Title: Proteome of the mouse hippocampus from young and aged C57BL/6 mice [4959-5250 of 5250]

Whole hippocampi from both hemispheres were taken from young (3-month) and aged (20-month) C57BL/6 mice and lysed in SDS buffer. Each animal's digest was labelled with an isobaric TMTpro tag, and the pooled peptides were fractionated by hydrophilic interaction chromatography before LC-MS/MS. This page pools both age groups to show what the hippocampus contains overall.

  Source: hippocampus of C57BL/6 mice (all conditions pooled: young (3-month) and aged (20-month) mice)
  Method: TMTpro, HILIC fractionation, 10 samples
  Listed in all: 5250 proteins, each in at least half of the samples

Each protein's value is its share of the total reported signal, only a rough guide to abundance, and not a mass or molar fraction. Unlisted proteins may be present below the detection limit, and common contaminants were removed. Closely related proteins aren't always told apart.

4959. Gcc1  10 ppm
4960. Lurap1l  10 ppm
4961. Bicd2/Bicd1  10 ppm
4962. Dnajc24  10 ppm
4963. Gna12  10 ppm
4964. Osbpl11  10 ppm
4965. Snx10  10 ppm
4966. Arb2a  10 ppm
4967. Glrx2  10 ppm
4968. Gstt1  10 ppm
4969. Ift74  10 ppm
4970. Hcn4  10 ppm
4971. Ccdc51  10 ppm
4972. Mrps18b  10 ppm
4973. Trmu  10 ppm
4974. Elp6  10 ppm
4975. Ptdss2  10 ppm
4976. Hp  10 ppm
4977. S100b  9.9 ppm
4978. Ahsa2  9.9 ppm
4979. Golga1  9.9 ppm
4980. Pptc7  9.9 ppm
4981. Lig3  9.9 ppm
4982. Hycc1  9.9 ppm
4983. Crabp1  9.9 ppm
4984. Fgd1  9.9 ppm
4985. Guf1  9.8 ppm
4986. Gnl3l  9.8 ppm
4987. M6pr  9.8 ppm
4988. H2-D1/H2-Q9  9.7 ppm
4989. Bnip3  9.7 ppm
4990. Rftn1  9.7 ppm
4991. Map3k12  9.7 ppm
4992. Trim33  9.7 ppm
4993. Adhfe1  9.7 ppm
4994. Rhoc  9.7 ppm
4995. Trmt1  9.7 ppm
4996. Exosc10  9.7 ppm
4997. Inppl1  9.7 ppm
4998. Stk3  9.6 ppm
4999. Myl9  9.6 ppm
5000. Prpf40b  9.5 ppm
5001. Gpalpp1  9.5 ppm
5002. Mup1/Mup18  9.5 ppm
5003. Dph7  9.5 ppm
5004. Miga2  9.5 ppm
5005. Fdx1  9.5 ppm
5006. Xab2  9.4 ppm
5007. Ssbp3/Ssbp2  9.4 ppm
5008. Alg11  9.4 ppm
5009. Fgfr1  9.4 ppm
5010. Rwdd2a  9.3 ppm
5011. Asphd1  9.3 ppm
5012. Mief1  9.3 ppm
5013. Irf2bpl  9.3 ppm
5014. Rbm27  9.3 ppm
5015. Dffa  9.3 ppm
5016. Myof  9.2 ppm
5017. Mrpl46  9.2 ppm
5018. Myo1e  9.2 ppm
5019. Carmil1  9.2 ppm
5020. Vezt  9.2 ppm
5021. Khk  9.1 ppm
5022. Mrpl13  9 ppm
5023. Synpr  9 ppm
5024. Cstf1  9 ppm
5025. Aoc3/Aoc2  9 ppm
5026. Dync2i2  8.9 ppm
5027. Tonsl  8.9 ppm
5028. Mrpl14  8.9 ppm
5029. Frzb  8.9 ppm
5030. Pcif1  8.9 ppm
5031. Ddrgk1  8.9 ppm
5032. Rnf114  8.9 ppm
5033. Tyro3  8.8 ppm
5034. Sdf2  8.7 ppm
5035. Ubxn7  8.7 ppm
5036. S100a6  8.7 ppm
5037. Entpd6  8.7 ppm
5038. Emp2  8.6 ppm
5039. Neto1  8.6 ppm
5040. Ttc9b  8.6 ppm
5041. Slc6a6  8.6 ppm
5042. Spg21  8.5 ppm
5043. Lmtk2  8.5 ppm
5044. Gjb6  8.5 ppm
5045. Mrpl21  8.5 ppm
5046. Trip10  8.4 ppm
5047. Abcb9  8.4 ppm
5048. Actbl2  8.4 ppm
5049. Wdr75  8.4 ppm
5050. Kcnab1  8.4 ppm
5051. Stn1  8.3 ppm
5052. Mme  8.3 ppm
5053. F13a1  8.3 ppm
5054. Chrm3  8.3 ppm
5055. Sytl5  8.2 ppm
5056. Slc1a1  8.2 ppm
5057. Kcna2  8.1 ppm
5058. Mospd2  8.1 ppm
5059. Tcf20  8.1 ppm
5060. Phc2  8.1 ppm
5061. Sowahc  8.1 ppm
5062. Hdhd5  8 ppm
5063. Ep400  8 ppm
5064. Alg5  7.9 ppm
5065. St8sia3  7.9 ppm
5066. Tmem132e  7.9 ppm
5067. Nubp2  7.9 ppm
5068. Get1  7.9 ppm
5069. Ercc6l  7.8 ppm
5070. Pdlim4  7.8 ppm
5071. Znf706  7.8 ppm
5072. Cul9  7.8 ppm
5073. Ss18l1  7.8 ppm
5074. Gtf2b  7.8 ppm
5075. Ints3  7.7 ppm
5076. Nek3  7.7 ppm
5077. Xpo4  7.7 ppm
5078. Lamtor5  7.7 ppm
5079. Cwc15  7.7 ppm
5080. Dnajc2  7.6 ppm
5081. Hdac3  7.6 ppm
5082. Ndufb6  7.6 ppm
5083. Sppl2a  7.6 ppm
5084. Lrrc4c  7.6 ppm
5085. Camk1  7.5 ppm
5086. Aars2  7.5 ppm
5087. Col6a2  7.5 ppm
5088. Nadk  7.5 ppm
5089. Ica1l  7.4 ppm
5090. Msh6  7.4 ppm
5091. Snx24  7.4 ppm
5092. Ranbp10  7.4 ppm
5093. Commd1  7.3 ppm
5094. Gla  7.3 ppm
5095. Luzp2  7.3 ppm
5096. Ncoa2  7.2 ppm
5097. Ncoa1/Ofd1  7.2 ppm
5098. Ubl3  7.2 ppm
5099. Rint1  7.1 ppm
5100. Cdc42ep1  7.1 ppm
5101. Akap7  7.1 ppm
5102. Plppr2  7.1 ppm
5103. Wwc2  7.1 ppm
5104. Tamalin  7.1 ppm
5105. Rasgrp2  7.1 ppm
5106. Pdlim7  7 ppm
5107. Baiap3  7 ppm
5108. Ggh  7 ppm
5109. Eln  6.9 ppm
5110. Srp14  6.9 ppm
5111. Polr1c  6.9 ppm
5112. Sfxn4  6.8 ppm
5113. Ascc3  6.8 ppm
5114. Adh1/Katnip  6.8 ppm
5115. Dglucy  6.7 ppm
5116. Pofut1  6.7 ppm
5117. Slc7a3  6.7 ppm
5118. Slc25a19  6.7 ppm
5119. Rimoc1  6.7 ppm
5120. Stambpl1  6.6 ppm
5121. Golt1b  6.6 ppm
5122. Coil  6.6 ppm
5123. Slc25a29  6.6 ppm
5124. Bod1l  6.6 ppm
5125. Ift172  6.6 ppm
5126. Mtm1  6.6 ppm
5127. Sec24a  6.5 ppm
5128. Ptpn12  6.5 ppm
5129. Golga4  6.4 ppm
5130. Unk  6.4 ppm
5131. Mal2  6.4 ppm
5132. Scaf4  6.4 ppm
5133. Anapc7  6.4 ppm
5134. Pex6  6.4 ppm
5135. Pex1  6.4 ppm
5136. Bcl11b  6.4 ppm
5137. Bola2  6.3 ppm
5138. Smyd5  6.3 ppm
5139. Anp32e  6.3 ppm
5140. Srsf12  6.2 ppm
5141. Serinc3  6.2 ppm
5142. Papola  6.2 ppm
5143. Lrrc4  6.1 ppm
5144. Mrpl16  6.1 ppm
5145. Dhx57  6.1 ppm
5146. Ralb  6.1 ppm
5147. Cd38  6.1 ppm
5148. Sgpp1  6.1 ppm
5149. Mfap3l/Mfap3  6 ppm
5150. Snrpn/Snrpb  6 ppm
5151. Fhip2a  6 ppm
5152. Enpp1  6 ppm
5153. Akap11  6 ppm
5154. Iah1  5.9 ppm
5155. Rgma  5.9 ppm
5156. Serpinf2  5.8 ppm
5157. Mre11  5.7 ppm
5158. Ccm2  5.7 ppm
5159. Slc29a2  5.7 ppm
5160. Urod  5.7 ppm
5161. Rcor3  5.6 ppm
5162. Acvr1b  5.6 ppm
5163. Tmem150c  5.6 ppm
5164. Eloa  5.6 ppm
5165. Sat2  5.5 ppm
5166. Parg  5.5 ppm
5167. Fastkd5  5.4 ppm
5168. Dnajc9  5.4 ppm
5169. Egfr  5.4 ppm
5170. Smg8  5.4 ppm
5171. Abca7  5.3 ppm
5172. Prkra  5.3 ppm
5173. Pcsk1n  5.2 ppm
5174. Samhd1  5.2 ppm
5175. Dnajc27  5.2 ppm
5176. Polr2e  5.1 ppm
5177. Trpc4  5.1 ppm
5178. Nup188  5.1 ppm
5179. Prkcq  5.1 ppm
5180. Ulk3  5.1 ppm
5181. Washc3  5.1 ppm
5182. Mrto4  5 ppm
5183. Mrrf  5 ppm
5184. Hacl1  5 ppm
5185. Pds5a  4.9 ppm
5186. Pdcl  4.9 ppm
5187. Pde1c  4.9 ppm
5188. Usp25  4.9 ppm
5189. Mapda  4.8 ppm
5190. Prr12  4.8 ppm
5191. Grin3a  4.8 ppm
5192. Tut4  4.8 ppm
5193. Sh3bp4  4.8 ppm
5194. Adarb1  4.8 ppm
5195. Esyt1  4.7 ppm
5196. Zbtb16  4.7 ppm
5197. Upp1  4.7 ppm
5198. Atp5mj  4.6 ppm
5199. Ciao3  4.6 ppm
5200. Sos2  4.6 ppm
5201. Acy3  4.5 ppm
5202. Osbpl3  4.5 ppm
5203. Frmpd3  4.5 ppm
5204. Pias2  4.5 ppm
5205. Ccdc124  4.4 ppm
5206. Dock2  4.3 ppm
5207. Atg13  4.1 ppm
5208. Mvb12b  4.1 ppm
5209. Tvp23b  4.1 ppm
5210. Wdr19  4 ppm
5211. Lztr1  4 ppm
5212. Aldh1l2  4 ppm
5213. Memo1  3.9 ppm
5214. Znf598  3.9 ppm
5215. Kdm5b/Kdm5d/Kdm5c  3.9 ppm
5216. P4htm  3.8 ppm
5217. Ca12  3.8 ppm
5218. Plekha2  3.6 ppm
5219. Abca1  3.6 ppm
5220. Suds3  3.6 ppm
5221. Unc119b  3.6 ppm
5222. Arap2  3.6 ppm
5223. Ano8  3.5 ppm
5224. Cemip2  3.4 ppm
5225. Mocs2  3.3 ppm
5226. Bnip3l  3.3 ppm
5227. Cacng2  3.3 ppm
5228. Cacul1  3.3 ppm
5229. Mbnl1  3.3 ppm
5230. Tmem126b  3.3 ppm
5231. Kif1c  3.3 ppm
5232. Nop16  3.1 ppm
5233. Rbm33  3 ppm
5234. Pdcd11  3 ppm
5235. Acss3  3 ppm
5236. Abtb3  2.9 ppm
5237. Derl1  2.9 ppm
5238. Grwd1  2.9 ppm
5239. Gabpb2/Epx/Gabpb1  2.8 ppm
5240. Ing4/Ing5  2.8 ppm
5241. Znf428  2.8 ppm
5242. Dapk1  2.6 ppm
5243. Wls  2.6 ppm
5244. Wdtc1  2.3 ppm
5245. Dscaml1  2.1 ppm
5246. Ctnnbip1  2 ppm
5247. Ppp1r3g  2 ppm
5248. Mlycd  1.9 ppm
5249. Rell2  1.9 ppm
5250. Slc9a8  1.9 ppm